**Tight junction protein 1 (TJP1), Homo sapiens (entries 1 to 264 of 1057)**

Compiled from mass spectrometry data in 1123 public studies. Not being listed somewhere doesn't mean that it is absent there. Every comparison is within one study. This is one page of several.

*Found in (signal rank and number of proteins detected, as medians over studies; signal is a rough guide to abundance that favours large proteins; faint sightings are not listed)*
  iPSC-derived retinal pigment epithelium: #71 of 7600 (1 study)
  glomerulus: #46 of 1600 (6 studies, 25 to 220)
  ABC-1 cells: #84 of 3300 (1 study)
  SNU-C5 cells (Homo sapiens with Escherichia coli): #150 of 9100 (1 study)
  SNU-C5 cells: #150 of 8000 (1 study)
  renal proximal tubular epithelial cells (Homo sapiens with BK polyomavirus): #190 of 7500 (1 study)
  renal proximal tubular epithelial cells: #190 of 7500 (1 study)
  bronchial epithelial cells (Homo sapiens with Severe acute respiratory syndrome coronavirus 2): #170 of 5400 (1 study)
  urothelial cells (Homo sapiens with BK polyomavirus): #210 of 7500 (1 study)
  VM-Cub-1 cells: #120 of 2400 (1 study)
  bronchial epithelial cells (Homo sapiens with Severe acute respiratory syndrome-related coronavirus): #180 of 5400 (1 study)
  giant cell tumor of bone cells: #220 of 7000 (1 study)
  urothelial cells: #230 of 7500 (1 study)
  A549 cells (Homo sapiens with Simian adenovirus Y25 with Severe acute respiratory syndrome coronavirus 2): #210 of 6400 (1 study)
  Panc 10.05 cells: #200 of 5500 (1 study)
  glomeruli: #94 of 1200 (4 studies, 37 to 230)
  SU.86.86 cells: #250 of 7900 (1 study)
  bronchial epithelial cells: #220 of 5500 (1 study)
  TIG-3 cells: #240 of 6700 (1 study)
  D283 Med cells: #300 of 9600 (1 study)
  embryoid bodies: #260 of 7200 (1 study)
  pelvis bone marrow: #240 of 5500 (1 study)
  MCF7 and T47D cells: #280 of 7400 (1 study)
  A549 cells (Homo sapiens with Human adenovirus C serotype 5): #250 of 5600 (1 study)
  Hep3B2.1-7 cells: #270 of 6600 (1 study)
  NCI-H1568 cells: #290 of 7200 (1 study)
  SNU-423 cells: #280 of 6600 (1 study)
  SCC61 cells: #200 of 3300 (1 study)
  embryonic stem cells: #300 of 7100 (6 studies, 130 to 1600)
  luminal progenitor cells: #270 of 5800 (1 study)
  fibroblasts (Homo sapiens with Human betaherpesvirus 5): #300 of 6900 (1 study)
  A549-hACE2 cells (Homo sapiens with Severe acute respiratory syndrome coronavirus 2): #310 of 6700 (1 study)
  HaCaT cells (Homo sapiens with Human alphaherpesvirus 1): #290 of 5800 (1 study)
  1BR3-hTERT cells: #330 of 7400 (1 study)
  retinal pigment epithelium: #320 of 7100 (1 study)
  mesangial cells: #330 of 6800 (1 study)
  fibroblasts (Homo sapiens with Murine respirovirus): #350 of 7300 (1 study)
  bone marrow mesenchymal stem cells: #300 of 5500 (2 studies, 260 to 350)
  A549-hACE2 cells: #340 of 6700 (1 study)
  testis: #260 of 3900 (2 studies, 240 to 280)
  osteosarcoma cells: #370 of 7100 (1 study)
  SQ20B cells: #260 of 3200 (1 study)
  ERα-CALUX cells: #310 of 4700 (1 study)
  Caco-2 cells (Homo sapiens with Severe acute respiratory syndrome coronavirus 2): #330 of 5100 (4 studies, 230 to 550)
  kidney tubular epithelial cells: #440 of 9200 (1 study)
  BT-20 cells: #420 of 8100 (1 study)
  iris: #260 of 2800 (1 study)
  tumor: #400 of 6200 (1 study)
  SaOS-2 cells: #430 of 7000 (1 study)
  A549 cells (Homo sapiens with Influenza A virus): #430 of 7100 (4 studies, 290 to 1000)
  N/TERT-1 keratinocytes: #430 of 6900 (1 study)
  hESC-derived organoids: #440 of 7200 (1 study)
  internal thoracic artery endothelial cells: #290 of 3000 (1 study)
  A549 cells (Homo sapiens with Influenza B virus): #390 of 5300 (1 study)
  pancreatic neuroendocrine neoplasm: #440 of 7000 (1 study)
  HCCLM3 cells: #410 of 5800 (1 study)
  iPS cells: #310 of 3400 (5 studies, 250 to 1200)
  Huh7 cells (Homo sapiens with SARS coronavirus): #440 of 6500 (1 study)
  iPSC-derived cardiac cells: #450 of 6800 (1 study)
  proximal tubular epithelial cells: #430 of 6400 (1 study)
  MRC-5 cells (Homo sapiens with Simian adenovirus Y25 with Severe acute respiratory syndrome coronavirus 2): #420 of 5900 (1 study)
  epithelium overlying fibroblastic foci: #280 of 2500 (1 study)
  HFFF2 cells: #460 of 6700 (1 study)
  PL45 cells: #280 of 2500 (1 study)
  lentoid bodies: #530 of 8700 (1 study)
  kidney cortex: #460 of 6200 (1 study)
  mesenchymal stem cells: #480 of 6300 (3 studies, 230 to 1500)
  ovarian clear cell carcinoma cells: #470 of 6100 (1 study)
  endothelial cells: #400 of 4300 (1 study)
  HPAC cells: #300 of 2400 (3 studies, 270 to 810)
  GSC456 glioblastoma stem cells: #520 of 7000 (1 study)
  SW480 and SW620 cells: #380 of 3700 (1 study)
  stem cell-derived cerebral organoids: #480 of 5600 (1 study)
  SW1710 cells: #330 of 2500 (1 study)
  cervical squamous cell carcinoma cells: #520 of 6300 (1 study)
  cultured breast cell line: #550 of 6900 (1 study)
  kidney tubulointerstitium: #540 of 6800 (1 study)
  osteoblasts: #560 of 7100 (1 study)
  skull bone marrow: #440 of 4300 (1 study)
  RPTEC/TERT1 cells: #390 of 3300 (2 studies, 310 to 480)
  PNT1A cells: #500 of 5300 (1 study)
  pancreatic islets: #470 of 4700 (3 studies, 440 to 2000)
  GAMG cells: #590 of 7000 (2 studies, 430 to 750)
  CHLA-266 cells: #370 of 2700 (1 study)
  LGG275 astrocytoma cells: #520 of 5300 (1 study)
  lung alveoli: #290 of 1700 (1 study)
  Hs 578T cells: #540 of 5600 (2 studies, 310 to 780)
  1321N1 cells: #760 of 11000 (1 study)
  LM2 cells: #630 of 7400 (1 study)
  glioblastoma tumor: #410 of 3100 (1 study)
  colorectal cancer organoids: #580 of 6200 (3 studies, 240 to 700)
  OECM-1 cells: #610 of 6700 (1 study)
  CFPAC-1 cells: #350 of 2200 (2 studies, 220 to 480)
  SCC13 cells: #500 of 4400 (1 study)
  low-grade serous ovarian carcinoma cell lines: #560 of 5500 (1 study)
  vertebra bone marrow: #560 of 5400 (1 study)
  BxPC-3 cells: #380 of 2400 (1 study)
  induced pluripotent stem cells: #650 of 7000 (20 studies, middle half 380 to 1000)
  gastric cancer cell lines: #680 of 7500 (1 study)
  Huh7 cells (Homo sapiens with MERS coronavirus): #650 of 6900 (1 study)
  meningioma: #260 of 1100 (3 studies, 95 to 500)
  kidney organoids: #490 of 3800 (2 studies, 360 to 620)
  A549 cells (Homo sapiens with Severe acute respiratory syndrome coronavirus 2): #500 of 4100 (4 studies, 210 to 760)
  iPSC-derived neuronal cells: #690 of 7600 (1 study)
  A549 cells: #630 of 6200 (30 studies, middle half 360 to 1100)
  liver sinusoidal endothelial cells: #680 of 6800 (1 study)
  LNCaP AI cells: #680 of 6700 (1 study)
  right atrium: #610 of 5200 (2 studies, 450 to 770)
  tumor pericytes: #630 of 5600 (1 study)
  SW1990 cells: #710 of 7000 (1 study)
  alveoli: #320 of 1400 (1 study)
  A549-ACE2 cells (Homo sapiens with Severe acute respiratory syndrome coronavirus 2): #650 of 5700 (3 studies, 110 to 1100)
  A549-ACE2 cells (Homo sapiens with Severe acute respiratory syndrome-related coronavirus): #650 of 5700 (1 study)
  placental villi (Homo sapiens with Zika virus): #490 of 3200 (1 study)
  iPSC-derived neural cells: #790 of 8300 (1 study)
  placental villi: #490 of 3200 (1 study)
  granulosa cells: #550 of 4000 (4 studies, 320 to 1200)
  HLE-B3 cells: #600 of 4600 (1 study)
  ChiPS4 cells: #550 of 3900 (1 study)
  Calu-3 cells (Homo sapiens with Severe acute respiratory syndrome coronavirus 2): #760 of 7400 (3 studies, 620 to 3700)
  H9 embryonic stem cells: #600 of 4600 (1 study)
  RERF-LC-KJ cells: #510 of 3300 (1 study)
  ARPE-19 cells: #720 of 6600 (2 studies, 280 to 1200)
  HFFF-TERT fibroblasts: #740 of 6900 (2 studies, 300 to 1200)
  Patu-T cells: #470 of 2800 (1 study)
  Huh7 cells (Homo sapiens with Severe acute respiratory syndrome coronavirus 2): #690 of 5900 (2 studies, 600 to 790)
  A549-ACE2 cells: #680 of 5700 (3 studies, 130 to 1200)
  SKOV3-IP1 cells: #720 of 6300 (1 study)
  SCaBER cells: #670 of 5400 (1 study)
  liver spheroids: #700 of 5900 (1 study)
  DKFZ-BT66 cells: #690 of 5700 (1 study)
  RCC4 cells: #740 of 6300 (1 study)
  293T cells (Homo sapiens with Severe acute respiratory syndrome coronavirus 2): #810 of 7600 (1 study)
  HFFF-TERT fibroblasts (Homo sapiens with Vaccinia virus): #780 of 6900 (2 studies, 310 to 1200)
  valve interstitial cells: #810 of 7600 (1 study)
  pancreatic cancer cell lines: #560 of 3500 (1 study)
  synovial membrane: #790 of 7000 (1 study)
  naive pluripotent stem cells: #620 of 4300 (1 study)
  prefrontal cortex: #880 of 8500 (1 study)
  left atrial appendage: #450 of 2200 (1 study)
  urothelial tumoroids: #590 of 3800 (1 study)
  KMS-34 cells: #660 of 4700 (1 study)
  BT-549 cells: #810 of 7000 (3 studies, 620 to 1100)
  meibomian gland carcinoma cells: #600 of 3800 (1 study)
  JSQ-3 cells: #560 of 3300 (1 study)
  DKFZ-BT40 cells: #740 of 5600 (1 study)
  LS180 cells: #1000 of 11000 (1 study)
  dental pulp stem cells: #650 of 4400 (1 study)
  dermal lymphatic endothelial cells: #680 of 4600 (1 study)
  MEL202 R625G-DEG cells: #900 of 7900 (1 study)
  nasal mucosa: #640 of 4000 (1 study)
  pluripotent stem cell-derived neurons: #650 of 4100 (1 study)
  iPSC-derived myoblasts: #770 of 5700 (1 study)
  HaCaT cells: #650 of 3900 (7 studies, 290 to 1500)
  A-498 cells: #750 of 5300 (2 studies, 360 to 1100)
  MRC-5 cells: #730 of 4700 (2 studies, 400 to 1100)
  KM12L4a cells: #800 of 5600 (1 study)
  SW48 cells: #620 of 3400 (1 study)
  A431/CCKBR cells: #640 of 3500 (1 study)
  iPSC-derived cardioids: #730 of 4600 (1 study)
  EBC-1 cells: #770 of 5000 (2 studies, 700 to 830)
  ACHN cells: #640 of 3400 (1 study)
  AC16 cells (Homo sapiens with Severe acute respiratory syndrome coronavirus 2): #720 of 4400 (1 study)
  pancreatic duct-like organoids: #780 of 5200 (2 studies, 650 to 920)
  iPSC-derived astrocytes (Homo sapiens with JC polyomavirus): #950 of 7600 (1 study)
  LNCaP cells: #780 of 5000 (6 studies, 350 to 2300)
  hippocampus: #710 of 4200 (3 studies, 690 to 830)
  WI-38 cells: #560 of 2500 (1 study)
  CA1 region of hippocampus: #810 of 5300 (1 study)
  myoblasts (Homo sapiens with Zika virus): #640 of 3300 (1 study)
  RKO cells: #820 of 5200 (9 studies, middle half 720 to 1100)
  entorhinal cortex: #780 of 4800 (1 study)
  LPS141 cells: #930 of 6600 (1 study)
  hTERT RPE-1 cells: #960 of 7100 (3 studies, 260 to 1300)
  H1792 cells: #620 of 2900 (1 study)
  astrocytes (Homo sapiens with Severe acute respiratory syndrome coronavirus 2): #860 of 5600 (1 study)
  HCT116 cells: #820 of 5100 (34 studies, middle half 640 to 1200)
  NCM460 cells: #420 of 1300 (1 study)
  HFFF-TERT fibroblasts (Homo sapiens with human cytomegalovirus): #880 of 5800 (1 study)
  astrocytes (Homo sapiens with Human immunodeficiency virus 1 with Severe acute respiratory syndrome coronavirus 2): #860 of 5600 (1 study)
  dermal microvascular endothelial cells: #950 of 6700 (2 studies, 430 to 1500)
  brain microvascular endothelial cells: #810 of 4900 (5 studies, 750 to 2100)
  GP2d cells: #920 of 6200 (1 study)
  HPDE cells: #590 of 2500 (1 study)
  PEO1 cells: #930 of 6300 (1 study)
  iPSC-derived cardiomyocytes: #800 of 4600 (8 studies, middle half 640 to 920)
  Caco-2 cells: #850 of 5200 (5 studies, 330 to 1400)
  pericytes (Homo sapiens with Severe acute respiratory syndrome coronavirus 2): #960 of 6500 (1 study)
  Flp-In T-REx 293 cells: #1100 of 8300 (1 study)
  pericytes (Homo sapiens with Human immunodeficiency virus 1 with Severe acute respiratory syndrome coronavirus 2): #960 of 6500 (1 study)
  breast cell lines: #580 of 2300 (1 study)
  endothelial colony forming cells: #1100 of 8300 (1 study)
  SW480 cells: #990 of 6700 (8 studies, middle half 650 to 1100)
  medulloblastoma tumor: #1100 of 8300 (1 study)
  pancreatic tumor: #1100 of 7600 (3 studies, 900 to 1200)
  left atrium: #900 of 5300 (1 study)
  pericytes: #1000 of 6500 (1 study)
  uterine fluid: #610 of 2400 (1 study)
  HPAF-II cells: #650 of 2700 (3 studies, 590 to 780)
  Tig120 fibroblasts: #730 of 3500 (1 study)
  EGI-1 cells: #950 of 5800 (1 study)
  medulloblastoma: #1100 of 7700 (2 studies)
  ovarian tumor: #1100 of 7300 (3 studies, 1100 to 3700)
  premotor cortex: #770 of 3700 (1 study)
  SNU-387 cells: #1000 of 6300 (2 studies, 52 to 2000)
  BJ-5ta cells: #1000 of 6400 (1 study)
  SK-N-SH cells (Homo sapiens with Severe acute respiratory syndrome coronavirus 2): #880 of 4600 (1 study)
  prostate tumor xenograft: #500 of 1500 (1 study)
  BeWo b30 cells: #840 of 4000 (1 study)
  imBMEP-A cells: #780 of 3500 (1 study)
  LX-2 cells: #1100 of 7300 (2 studies, 510 to 1800)
  PSN1 cells: #1300 of 8900 (1 study)
  trigeminal ganglion: #640 of 2300 (1 study)
  NCI-H838 cells: #750 of 3100 (1 study)
  trophectoderm stem cells: #740 of 3000 (1 study)
  HFF-1 cells (Homo sapiens with Human betaherpesvirus 5): #960 of 5100 (1 study)
  cultured cancer cells: #1200 of 8300 (1 study)
  aortic endothelial cells: #1100 of 6100 (2 studies, 700 to 1400)
  esophagus: #710 of 2800 (6 studies, 250 to 1500)
  U2OS cells: #960 of 5000 (19 studies, middle half 540 to 1600)
  organotypic epidermis: #1100 of 6700 (1 study)
  HFFF-TERT fibroblasts (Homo sapiens with Human betaherpesvirus 5): #1100 of 7000 (2 studies, 630 to 1600)
  cholangiocytes: #1200 of 7500 (1 study)
  kidney tubules: #970 of 5000 (1 study)
  intestinal epithelial cell monolayers: #1000 of 5500 (1 study)
  EA.hy926 cells: #1200 of 7900 (2 studies, 730 to 1700)
  trophectoderm-like cells: #1300 of 8600 (1 study)
  astrocytes: #880 of 4000 (3 studies, 820 to 2000)
  head and neck squamous cell carcinoma tumor: #1300 of 9200 (1 study)
  BT-474 cells: #1100 of 5800 (4 studies, 280 to 1600)
  pancreatic tumor epithelium: #800 of 3200 (1 study)
  cardiac endothelial cells: #1300 of 8400 (1 study)
  H1975 cells: #780 of 3000 (1 study)
  aortic smooth muscle cells: #1000 of 5300 (1 study)
  vagina (microbial community with Homo sapiens): #330 of 520 (1 study)
  metastatic pancreatic ductal adenocarcinoma tumor: #1200 of 7000 (1 study)
  HT-1080 cells: #1300 of 8200 (3 studies, 970 to 2200)
  DLD-1 cells: #890 of 3800 (9 studies, middle half 650 to 1400)
  fibroblasts: #1100 of 5700 (6 studies, 330 to 1600)
  liver endothelial cells: #1300 of 8400 (1 study)
  Ewing sarcoma cells: #1200 of 7300 (1 study)
  A1847 cells: #960 of 4400 (1 study)
  Caki-2 cells: #830 of 3300 (1 study)
  NCI-H1975 cells: #1100 of 5500 (2 studies, 530 to 1600)
  SK-N-BE(2) cells: #1100 of 6000 (1 study)
  spleen: #830 of 3200 (1 study)
  N/TERT keratinocytes: #1000 of 4700 (1 study)
  HFF-1 cells: #1100 of 5400 (3 studies, 740 to 1400)
  DU145 cells: #1200 of 6200 (2 studies, 1100 to 1300)
  enteroids: #1200 of 6300 (1 study)
  OVCAR-3 cells: #1300 of 7300 (3 studies, 800 to 2000)
  myoblasts: #760 of 2700 (2 studies, 650 to 880)
  AsPC-1 cells: #930 of 4000 (3 studies, 810 to 1500)
  glioblastoma cells: #1000 of 4800 (6 studies, 810 to 1300)
  RPE1 cells: #910 of 3800 (4 studies, 410 to 1400)
  brain endothelial cells: #1400 of 8500 (1 study)
  H441 cells: #1300 of 7600 (3 studies, 350 to 1500)
  T24 cells: #990 of 4400 (4 studies, 730 to 1400)
  placenta barrier model: #1300 of 7000 (1 study)
  Burkitt lymphoma tumor: #1100 of 4900 (1 study)
  umbilical vein endothelial cells: #1100 of 5400 (5 studies, 450 to 1400)
  VCaP cells: #1200 of 6300 (2 studies, 620 to 1800)
  kidney endothelial cells: #1400 of 8500 (1 study)
  lung endothelial cells: #1400 of 8500 (1 study)